## Probable receptor-like protein kinase At1g30570 (At1g30570) in Arabidopsis thaliana

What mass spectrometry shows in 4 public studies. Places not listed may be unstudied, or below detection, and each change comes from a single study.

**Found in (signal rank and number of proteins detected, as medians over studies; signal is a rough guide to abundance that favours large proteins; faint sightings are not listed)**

seed | rank 3700 of 7800 (1 study)

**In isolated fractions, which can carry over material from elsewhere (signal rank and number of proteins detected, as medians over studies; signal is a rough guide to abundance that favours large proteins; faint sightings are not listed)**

hypocotyl, cytosol | rank 690 of 2900 (1 study)

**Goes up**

carbon starvation vs control with carbon, in Arabidopsis thaliana Col-0 plants: 1.6-fold (n=4)

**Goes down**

72 h white light vs 0 h (etiolated), in whole seedlings of Arabidopsis thaliana Col-0 grown 3 days in the dark: 3.8-fold (n=3)
96 h white light vs 0 h (etiolated), in whole seedlings of Arabidopsis thaliana Col-0 grown 3 days in the dark: 3.7-fold (n=3)